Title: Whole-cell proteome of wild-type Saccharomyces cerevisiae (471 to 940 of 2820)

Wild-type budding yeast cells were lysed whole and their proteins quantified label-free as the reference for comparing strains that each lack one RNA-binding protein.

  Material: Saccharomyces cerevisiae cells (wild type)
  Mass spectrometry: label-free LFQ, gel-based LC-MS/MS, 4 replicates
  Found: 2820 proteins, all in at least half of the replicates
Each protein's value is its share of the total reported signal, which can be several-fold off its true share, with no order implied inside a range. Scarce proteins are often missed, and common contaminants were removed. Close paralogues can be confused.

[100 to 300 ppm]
  AAH1, Adenine deaminase
  ABP140, tRNA(Thr) (cytosine(32)-N(3))-methyltransferase
  ACO2, Homocitrate dehydratase, mitochondrial
  ADE8, Phosphoribosylglycinamide formyltransferase
  AHA1, Hsp90 co-chaperone AHA1
  AIM17, Probable oxidoreductase AIM17
  AIM29, Altered inheritance rate of mitochondria protein 29
  AIM45, Probable electron transfer flavoprotein subunit alpha, mitochondrial
  AIM9, Altered inheritance of mitochondria protein 9, mitochondrial
  ALO1, D-arabinono-1,4-lactone oxidase
  ALT1, Alanine aminotransferase, mitochondrial
  AMD1, AMP deaminase
  APE1, Vacuolar aminopeptidase 1
  APE4, Aspartyl aminopeptidase 4
  ARA1, D-arabinose dehydrogenase [NAD(P)+] heavy chain
  ARC35, Actin-related protein 2/3 complex subunit 2
  ARF2, ADP-ribosylation factor 2
  ARG4, Argininosuccinate lyase
  ARI1, NADPH-dependent aldehyde reductase ARI1
  ARO7, Chorismate mutase
  ARO9, Aromatic amino acid aminotransferase 2
  ARP2, Actin-related protein 2
  ASP1, L-asparaginase 1
  ATP17, ATP synthase subunit f, mitochondrial
  ATP3, ATP synthase subunit gamma, mitochondrial
  ATP5, ATP synthase subunit 5, mitochondrial
  BBC1, Myosin tail region-interacting protein MTI1
  BCH1, Protein BCH1
  BCY1, cAMP-dependent protein kinase regulatory subunit
  BDH1, (R,R)-butanediol dehydrogenase
  BEM2, GTPase-activating protein BEM2/IPL2
  BNA3, Probable kynurenine--oxoglutarate transaminase BNA3
  BNA6, Nicotinate-nucleotide pyrophosphorylase [carboxylating]
  BRX1, Ribosome biogenesis protein BRX1
  CAJ1, Protein CAJ1
  CAP1, F-actin-capping protein subunit alpha
  CBF5, H/ACA ribonucleoprotein complex subunit CBF5
  CBR1, NADH-cytochrome b5 reductase 1
  CCP1, Cytochrome c peroxidase, mitochondrial
  CCS1, Superoxide dismutase 1 copper chaperone
  CDC12, Cell division control protein 12
  CDC28, Cyclin-dependent kinase 1
  CDC3, Cell division control protein 3
  CDC39, General negative regulator of transcription subunit 1
  CDC53, Cell division control protein 53
  CHA1, Catabolic L-serine/threonine dehydratase
  CIC1, Proteasome-interacting protein CIC1
  CIR1, Probable electron transfer flavoprotein subunit beta
  CKA2, Casein kinase II subunit alpha'
  COR1, Cytochrome b-c1 complex subunit 1, mitochondrial
  CPR3, Peptidyl-prolyl cis-trans isomerase C, mitochondrial
  CPR5, Peptidyl-prolyl cis-trans isomerase D
  CPS1, Carboxypeptidase S
  CRN1, Coronin-like protein
  CSE1, Importin alpha re-exporter
  CSR1, Phosphatidylinositol transfer protein CSR1
  CTR9, RNA polymerase-associated protein CTR9
  CUB1, Cu(2+) suppressing and bleomycin sensitive protein 1
  CWH41, Mannosyl-oligosaccharide glucosidase
  DBP5, ATP-dependent RNA helicase DBP5
  DCS1, m7GpppX diphosphatase
  DEF1, RNA polymerase II degradation factor 1
  DNM1, Dynamin-related protein DNM1
  DPH5, Diphthine methyl ester synthase
  DSK2, Ubiquitin domain-containing protein DSK2
  DUR1,2, Urea amidolyase
  DUT1, Deoxyuridine 5'-triphosphate nucleotidohydrolase
  ECM29, Proteasome component ECM29
  ECM33, Cell wall protein ECM33
  EHT1, Medium-chain fatty acid ethyl ester synthase/esterase 2
  EIS1, Eisosome protein 1
  EMC1, ER membrane protein complex subunit 1
  EMG1, Ribosomal RNA small subunit methyltransferase NEP1
  EMP47, Protein EMP47
  ERB1, Ribosome biogenesis protein ERB1
  ERG1, Squalene epoxidase ERG1
  ERG26, Sterol-4-alpha-carboxylate 3-dehydrogenase ERG26, decarboxylating
  ERG27, 3-keto-steroid reductase ERG27
  ERG5, C-22 sterol desaturase ERG5
  ERG8, Phosphomevalonate kinase
  ERP1, Protein ERP1
  ERV25, Endoplasmic reticulum vesicle protein 25
  ERV46, ER-derived vesicles protein ERV46
  ESS1, Peptidyl-prolyl cis-trans isomerase ESS1
  ETR1, Enoyl-[acyl-carrier-protein] reductase, mitochondrial
  ETT1, Enhancer of translation termination 1
  FCY1, Cytosine deaminase
  FMP41, Oxaloacetate tautomerase FMP41, mitochondrial
  FOL2, GTP cyclohydrolase 1
  FSH1, Family of serine hydrolases 1
  GAR1, H/ACA ribonucleoprotein complex subunit GAR1
  GCD2, Translation initiation factor eIF2B subunit delta
  GCS1, ADP-ribosylation factor GTPase-activating protein GCS1
  GCV1, Aminomethyltransferase, mitochondrial
  GCV3, Glycine cleavage system H protein, mitochondrial
  GDA1, Guanosine-diphosphatase
  GET4, Golgi to ER traffic protein 4
  GGA2, ADP-ribosylation factor-binding protein GGA2
  GIM5, Prefoldin subunit 5
  GLO2, Hydroxyacylglutathione hydrolase, cytoplasmic isozyme
  GLO3, ADP-ribosylation factor GTPase-activating protein GLO3
  GPD2, Glycerol-3-phosphate dehydrogenase [NAD(+)] 2, mitochondrial
  GPX2, Glutathione peroxidase-like peroxiredoxin 2
  GRX1, Glutaredoxin-1
  GSF2, Glucose-signaling factor 2
  GSH2, Glutathione synthetase GSH2
  GSY2, Glycogen [starch] synthase isoform 2
  HAS1, ATP-dependent RNA helicase HAS1
  HCH1, Hsp90 co-chaperone HCH1
  HEK2, Heterogeneous nuclear rnp K-like protein 2
  HEM1, 5-aminolevulinate synthase, mitochondrial
  HEM14, Protoporphyrinogen oxidase
  HEM15, Ferrochelatase, mitochondrial
  HEM2, Delta-aminolevulinic acid dehydratase
  HEM3, Porphobilinogen deaminase
  HGH1, Protein HGH1
  HMF1, Protein HMF1
  HMO1, High mobility group protein 1
  HMT1, Protein arginine N-methyltransferase 1
  HOG1, Mitogen-activated protein kinase HOG1
  HOM3, Aspartokinase
  HPT1, Hypoxanthine-guanine phosphoribosyltransferase
  HRP1, Nuclear polyadenylated RNA-binding protein 4
  HSP10, 10 kDa heat shock protein, mitochondrial
  HSP26, Heat shock protein 26
  HSP78, Heat shock protein 78, mitochondrial
  HYR1, Glutathione peroxidase-like peroxiredoxin HYR1
  IDI1, Isopentenyl-diphosphate delta-isomerase
  IKI3, Elongator complex protein 1
  ILV6, Acetolactate synthase small subunit, mitochondrial
  IMD2/IMD1, Inosine-5'-monophosphate dehydrogenase 2
  IMD4, Inosine-5'-monophosphate dehydrogenase 4
  IRC24, Benzil reductase ((S)-benzoin forming) IRC24
  ISW1, ISWI chromatin-remodeling complex ATPase ISW1
  KAP95, Importin subunit beta-1
  KRE2, Glycolipid 2-alpha-mannosyltransferase
  KRE33, RNA cytidine acetyltransferase
  KRR1, KRR1 small subunit processome component
  KTR1, Alpha-1,2 mannosyltransferase KTR1
  LAP2, Leucine aminopeptidase 2
  LCB2, Serine palmitoyltransferase 2
  LEU9, 2-isopropylmalate synthase 2, mitochondrial
  LHP1, La protein homolog
  LHS1, Heat shock protein 70 homolog LHS1
  LIA1, Deoxyhypusine hydroxylase
  LSB3, LAS seventeen-binding protein 3
  LSC2, Succinate--CoA ligase [ADP-forming] subunit beta, mitochondrial
  LSG1, Large subunit GTPase 1
  LYS1, Saccharopine dehydrogenase [NAD(+), L-lysine-forming]
  LYS12, Homoisocitrate dehydrogenase, mitochondrial
  LYS21, Homocitrate synthase, mitochondrial
  LYS4, Homoaconitase, mitochondrial
  MAP2, Methionine aminopeptidase 2
  MCK1, Protein kinase MCK1
  MCR1, NADH-cytochrome b5 reductase 2
  MDH3, Malate dehydrogenase, peroxisomal
  MDY2, Ubiquitin-like protein MDY2
  MET22, 3'(2'),5'-bisphosphate nucleotidase
  MET5, Sulfite reductase [NADPH] subunit beta
  MET7, Folylpolyglutamate synthase
  MEU1, S-methyl-5'-thioadenosine phosphorylase
  MEX67, mRNA export factor MEX67
  MGE1, GrpE protein homolog, mitochondrial
  MLC1, Myosin light chain 1
  MLP1, Protein MLP1
  MNN1, Alpha-1,3-mannosyltransferase MNN1
  MNN2, Alpha-1,2-mannosyltransferase MNN2
  MNN5, Alpha-1,2-mannosyltransferase MNN5
  MNN9, Mannan polymerase complexes subunit MNN9
  MPD2, Protein disulfide isomerase MPD2
  MRI1, Methylthioribose-1-phosphate isomerase
  MRP8, Uncharacterized protein MRP8
  MRT4, Ribosome assembly factor MRT4
  MSC7, Putative aldehyde dehydrogenase-like protein YHR039C
  MSS116, ATP-dependent RNA helicase MSS116, mitochondrial
  MTC1, Maintenance of telomere capping protein 1
  MTD1, Methylenetetrahydrofolate dehydrogenase [NAD(+)]
  MTR4, ATP-dependent RNA helicase DOB1
  MXR1, Peptide methionine sulfoxide reductase
  MYO2, Myosin-2
  MYO5, Myosin-5
  NAP1, Nucleosome assembly protein
  NAS6, Probable 26S proteasome regulatory subunit p28
  NCE102, Non-classical export protein 2
  NCP1, NADPH--cytochrome P450 reductase
  NDE1, External NADH-ubiquinone oxidoreductase 1, mitochondrial
  NIF3, NGG1-interacting factor 3
  NIT3, Omega-amidase NIT3
  NMT1, Glycylpeptide N-tetradecanoyltransferase
  NOC2, Nucleolar complex protein 2
  NOG2, Nucleolar GTP-binding protein 2
  NOP12, Nucleolar protein 12
  NOP13, Nucleolar protein 13
  NOP2, 25S rRNA (cytosine(2870)-C(5))-methyltransferase
  NOP7, Pescadillo homolog
  NPL3, Serine/arginine (SR)-type shuttling mRNA binding protein NPL3
  NSE3, Non-structural maintenance of chromosome element 3
  NSR1, Nuclear localization sequence-binding protein
  NUM1, Nuclear migration protein NUM1
  NUP1, Nucleoporin NUP1
  NUP159, Nucleoporin NUP159
  NUP60, Nucleoporin NUP60
  OLE1, Acyl-CoA desaturase 1
  OSH7, Oxysterol-binding protein homolog 7
  OXP1, 5-oxoprolinase
  PAN1, Actin cytoskeleton-regulatory complex protein PAN1
  PAN5, 2-dehydropantoate 2-reductase
  PAT1, Deadenylation-dependent mRNA-decapping factor PAT1
  PCM1, Phosphoacetylglucosamine mutase
  PCS60, Oxalate--CoA ligase
  PDR16, Phosphatidylinositol transfer protein PDR16
  PDR5, Pleiotropic ABC efflux transporter of multiple drugs
  PDX1, Pyruvate dehydrogenase complex protein X component, mitochondrial
  PEP1, Vacuolar protein sorting/targeting protein VPS10
  PGA3, Plasma membrane-associated coenzyme Q6 reductase PGA3
  PHB1, Prohibitin-1
  PHB2, Prohibitin-2
  PHO12/PHO11, Acid phosphatase PHO12
  PHO13, 4-nitrophenylphosphatase
  PHO3, Constitutive acid phosphatase
  PHO81, Phosphate system positive regulatory protein PHO81
  PHO84, Inorganic phosphate transporter PHO84
  PHO91, Low-affinity phosphate transporter PHO91
  PIM1, Lon protease homolog, mitochondrial
  PMR1, Calcium-transporting ATPase 1
  PMT2, Dolichyl-phosphate-mannose--protein mannosyltransferase 2
  PMU1, Probable phosphoglycerate mutase PMU1
  PNC1, Nicotinamidase
  PNO1, Pre-rRNA-processing protein PNO1
  POB3, FACT complex subunit POB3
  PPT1, Serine/threonine-protein phosphatase T
  PPX1, Polyphosphatase
  PRC1, Carboxypeptidase Y
  PRD1, Saccharolysin
  PRE1, Proteasome subunit beta type-4
  PRE10, Probable proteasome subunit alpha type-7
  PRE5, Proteasome subunit alpha type-6
  PRE6, Proteasome subunit alpha type-4
  PRE7, Proteasome subunit beta type-6
  PRE8, Proteasome subunit alpha type-2
  PRE9, Proteasome subunit alpha type-3
  PRO1, Glutamate 5-kinase
  PRP43, Pre-mRNA-splicing factor ATP-dependent RNA helicase PRP43
  PRS1, Ribose-phosphate pyrophosphokinase 1
  PRS4, Ribose-phosphate pyrophosphokinase 4
  PRS5, Ribose-phosphate pyrophosphokinase 5
  PSE1, Importin subunit beta-3
  PST2, Protoplast secreted protein 2
  PSY2, Serine/threonine-protein phosphatase 4 regulatory subunit 3
  PUB1, Nuclear and cytoplasmic polyadenylated RNA-binding protein PUB1
  PUF6, Pumilio homology domain family member 6
  PUP1, Proteasome subunit beta type-2
  PUP2, Proteasome subunit alpha type-5
  PUS1, tRNA pseudouridine synthase 1
  PUS4, tRNA pseudouridine synthase 4
  PUS7, Multisubstrate pseudouridine synthase 7
  PUT2, Delta-1-pyrroline-5-carboxylate dehydrogenase, mitochondrial
  PWP1, Periodic tryptophan protein 1
  PYC1, Pyruvate carboxylase 1
  QNS1, Glutamine-dependent NAD(+) synthetase
  RBG1, Ribosome-interacting GTPase 1
  RBG2, Ribosome-interacting GTPase 2
  REB1, DNA-binding protein REB1
  RET2, Coatomer subunit delta
  RFA1, Replication factor A protein 1
  RHO1, GTP-binding protein RHO1
  RKI1, Ribose-5-phosphate isomerase
  RPA43, DNA-directed RNA polymerase I subunit RPA43
  RPA49, DNA-directed RNA polymerase I subunit RPA49
  RPB4, DNA-directed RNA polymerase II subunit RPB4
  RPB5, DNA-directed RNA polymerases I, II, and III subunit RPABC1
  RPC10, DNA-directed RNA polymerases I, II, and III subunit RPABC4
  RPC40, DNA-directed RNA polymerases I and III subunit RPAC1
  RPE1, Ribulose-phosphate 3-epimerase
  RPF2, Ribosome biogenesis protein RPF2
  RPL14A, Large ribosomal subunit protein eL14A
  RPL37B, Large ribosomal subunit protein eL37B
  RPL9A, Large ribosomal subunit protein uL6A
  RPN11, Ubiquitin carboxyl-terminal hydrolase RPN11
  RPN12, 26S proteasome regulatory subunit RPN12
  RPN3, 26S proteasome regulatory subunit RPN3
  RPN7, 26S proteasome regulatory subunit RPN7
  RPN8, 26S proteasome regulatory subunit RPN8
  RPO31, DNA-directed RNA polymerase III subunit RPC1
  RPP1B, Large ribosomal subunit protein P1B
  RPS26B, Small ribosomal subunit protein eS26B
  RPT1, 26S proteasome regulatory subunit 7 homolog
  RQC2, Ribosome quality control complex subunit 2
  RRP12, Ribosomal RNA-processing protein 12
  RTF1, RNA polymerase-associated protein RTF1
  RVB2, RuvB-like protein 2
  RVS161, Reduced viability upon starvation protein 161
  RVS167, Reduced viability upon starvation protein 167
  SAC1, Phosphatidylinositol-3-phosphatase SAC1
  SBA1, Co-chaperone protein SBA1
  SCL1, Proteasome subunit alpha type-1
  SCS2, Vesicle-associated membrane protein-associated protein SCS2
  SEC13, Protein transport protein SEC13
  SEC4, Ras-related protein SEC4
  SEC61, Protein transport protein SEC61
  SEC62, Translocation protein SEC62
  SEC7, ADP-ribosylation factor guanine nucleotide-exchange factor SEC7
  SER2, Phosphoserine phosphatase
  SER3, D-3-phosphoglycerate dehydrogenase 1
  SEY1, Protein SEY1
  SFB3, SED5-binding protein 3
  SFH5, Phosphatidylinositol transfer protein SFH5
  SFM1, Protein arginine N-methyltransferase SFM1
  SHE10, Outer spore wall assembly protein SHE10
  SHP1, UBX domain-containing protein 1
  SHS1, Seventh homolog of septin 1
  SKI2, Antiviral helicase SKI2
  SKI3, Superkiller protein 3
  SLY1, Protein SLY1
  SMI1, Cell wall assembly regulator SMI1
  SNU13, 13 kDa ribonucleoprotein-associated protein
  SPN1, Transcription factor SPN1
  SPT5, Transcription elongation factor SPT5
  SPT6, Transcription elongation factor SPT6
  SRM1, Guanine nucleotide exchange factor SRM1
  SRO9, RNA-binding protein SRO9
  SRP101, Signal recognition particle receptor subunit alpha homolog
  SRP54, Signal recognition particle subunit SRP54
  SRP68, Signal recognition particle subunit SRP68
  SRP72, Signal recognition particle subunit SRP72
  SSA4, Heat shock protein SSA4
  SSB1, Ribosome-associated molecular chaperone SSB1
  SSD1, Protein SSD1
  SSE2, Heat shock protein homolog SSE2
  SSO1, Protein SSO1
  SSS1, Protein transport protein SSS1
  STE23, A-factor-processing enzyme
  STE24, CAAX prenyl protease 1
  STH1, Nuclear protein STH1/NPS1
  STO1, Nuclear cap-binding protein complex subunit 1
  SUI1, Eukaryotic translation initiation factor eIF-1
  SUI3, Eukaryotic translation initiation factor 2 subunit beta
  SUP35, Eukaryotic peptide chain release factor GTP-binding subunit
  SVF1, Ceramide-binding protein SVF1
  SWP1, Dolichyl-diphosphooligosaccharide--protein glycosyltransferase subunit SWP1
  SXM1, Importin beta SMX1
  TCB1, Tricalbin-1
  TCB2, Tricalbin-2
  THR1, Homoserine kinase
  TIF11, Eukaryotic translation initiation factor 1A
  TIF35, Eukaryotic translation initiation factor 3 subunit G
  TIF4632, Eukaryotic initiation factor 4F subunit p130
  TIM44, Mitochondrial import inner membrane translocase subunit TIM44
  TMA108, Protein TMA108
  TMA22, Translation machinery-associated protein 22
  TMA46, Translation machinery-associated protein 46
  TOM1, E3 ubiquitin-protein ligase TOM1
  TOM40, Mitochondrial import receptor subunit TOM40
  TPA1, Prolyl 3,4-dihydroxylase TPA1
  TPD3, Protein phosphatase PP2A regulatory subunit A
  TPS1, Alpha,alpha-trehalose-phosphate synthase [UDP-forming] 56 kDa subunit
  TPS3, Trehalose synthase complex regulatory subunit TPS3
  TRM1, tRNA (guanine(26)-N(2))-dimethyltransferase, mitochondrial
  TRM3, tRNA (guanosine(18)-2'-O)-methyltransferase
  TRM82, tRNA (guanine-N(7)-)-methyltransferase non-catalytic subunit TRM82
  TSL1, Trehalose synthase complex regulatory subunit TSL1
  TSR1, Ribosome biogenesis protein TSR1
  TUP1, General transcriptional corepressor TUP1
  TY1B-PR1, Transposon Ty1-PR1 Gag-Pol polyprotein
  UBA2, Ubiquitin-activating enzyme E1-like
  UBC9, SUMO-conjugating enzyme UBC9
  UBI4, Polyubiquitin
  UBP2, Ubiquitin carboxyl-terminal hydrolase 2
  UBP3, Ubiquitin carboxyl-terminal hydrolase 3
  UFD2, E4 ubiquitin-protein ligase UFD2
  UGA1, 4-aminobutyrate aminotransferase
  URA6, Uridylate kinase
  URA8, CTP synthase 2
  UTP10, U3 small nucleolar RNA-associated protein 10
  UTP20, U3 small nucleolar RNA-associated protein 20
  UTP22, U3 small nucleolar RNA-associated protein 22
  VAC8, Vacuolar protein 8
  VIP1, Inositol hexakisphosphate and diphosphoinositol-pentakisphosphate kinase
  VMA10, V-type proton ATPase subunit G
  VMA6, V-type proton ATPase subunit d
  VMA8, V-type proton ATPase subunit D
  VPH1, V-type proton ATPase subunit a, vacuolar isoform
  VPS13, Intermembrane lipid transfer protein VPS13
  VPS74, Vacuolar protein sorting-associated protein 74
  WBP1, Dolichyl-diphosphooligosaccharide--protein glycosyltransferase subunit WBP1
  YBL036C, Pyridoxal phosphate homeostasis protein
  YBT1, ATP-dependent bile acid permease
  YCF1, Metal resistance protein YCF1
  YCP4, Flavoprotein-like protein YCP4
  YER156C, MYG1 protein YER156C
  YGK1, 5'-deoxynucleotidase YGK1
  YGR054W, Eukaryotic translation initiation factor 2A
  YHM2, Citrate/oxoglutarate carrier protein
  YIP3, Prenylated Rab acceptor 1
  YJL055W, LOG family protein YJL055W
  YJL068C, S-formylglutathione hydrolase
  YKL033W-A, Probable pseudouridine-5'-phosphatase YKL033W-A
  YKT6, Synaptobrevin homolog YKT6
  YMR027W, Damage-control phosphatase YMR027W
  YNK1, Nucleoside diphosphate kinase
  YNL134C, Uncharacterized protein YNL134C
  YOL057W, Probable dipeptidyl peptidase 3
  YOL098C, Uncharacterized protein YOL098C
  YPD1, Phosphorelay intermediate protein YPD1
  YPL225W, Protein PBDC1 homolog
  YPR148C, Uncharacterized protein YPR148C
  YPT1, GTP-binding protein YPT1
  YPT31, GTP-binding protein YPT31/YPT8
  YPT52, GTP-binding protein YPT52
  YPT7, Ypt/Rab-type GTPase YPT7
  YTM1, Ribosome biogenesis protein YTM1
  ZPR1, Zinc finger chaperone ZPR1

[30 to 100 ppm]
  ALD2/ALD3, Aldehyde dehydrogenase [NAD(P)+] 1
  ARC15, Actin-related protein 2/3 complex subunit 5
  ARG7, Arginine biosynthesis bifunctional protein ArgJ, mitochondrial
  ATP4, ATP synthase subunit 4, mitochondrial
  CAP2, F-actin-capping protein subunit beta
  CBC2, Nuclear cap-binding protein subunit 2
  CMD1, Calmodulin
  CRP1, Cruciform DNA-recognizing protein 1
  DIM1, Dimethyladenosine transferase
  DIS3, Exosome complex exonuclease DIS3
  DLD2, D-2-hydroxyglutarate--pyruvate transhydrogenase DLD2
  EBP2, rRNA-processing protein EBP2
  ECM1, Shuttling pre-60S factor ECM1
  ELP3, Elongator complex protein 3
  EMI2, Putative glucokinase-2
  EMW1, Essential for maintenance of the cell wall protein 1
  ENP1, Essential nuclear protein 1
  ERG3, Delta(7)-sterol 5(6)-desaturase ERG3
  ERO1, Endoplasmic oxidoreductin-1
  GCY1, Glycerol 2-dehydrogenase (NADP(+))
  GLO1, Glyoxalase I
  GRX2, Glutaredoxin-2
  GSH1, Glutamate--cysteine ligase
  HEM13, Oxygen-dependent coproporphyrinogen-III oxidase
  HMG1, 3-hydroxy-3-methylglutaryl-coenzyme A reductase 1
  HSP42, Heat shock protein 42
  KGD2, Dihydrolipoyllysine-residue succinyltransferase component of 2-oxoglutarate dehydrogenase complex, mitochondrial
  MAK21, Ribosome biogenesis protein MAK21
  MSC1, Meiotic sister chromatid recombination protein 1
  NAB6, RNA-binding protein NAB6
  NPA3, GPN-loop GTPase 1
  NSA2, Ribosome biogenesis protein NSA2
  NUP133, Nucleoporin NUP133
  NUP188, Nucleoporin NUP188
  POL5, rDNA transcriptional regulator POL5
  PRE3, Proteasome subunit beta type-1
  RAS2, Ras-like protein 2
  REE1, Regulation of enolase protein 1
  RET3, Coatomer subunit zeta
  RIB3, 3,4-dihydroxy-2-butanone 4-phosphate synthase
  RIM1, Single-stranded DNA-binding protein RIM1, mitochondrial
  RSC8, Chromatin structure-remodeling complex protein RSC8
  SDA1, Protein SDA1
  SEC16, COPII coat assembly protein SEC16
  SEC17, Alpha-soluble NSF attachment protein
  SEC28, Coatomer subunit epsilon
  SEC66, Translocation protein SEC66
  SHB17, Sedoheptulose 1,7-bisphosphatase
  SLA2, Protein SLA2
  SOL3, 6-phosphogluconolactonase 3
  SSH1, Sec sixty-one protein homolog
  TAF14, Transcription initiation factor TFIID subunit 14
  TRL1, tRNA ligase
  TRM5, tRNA (guanine(37)-N(1))-methyltransferase
  TUM1, Thiosulfate sulfurtransferase TUM1
  UBC1, Ubiquitin-conjugating enzyme E2 1
  YGR130C, Uncharacterized protein YGR130C
  YGR210C, Uncharacterized GTP-binding protein YGR210C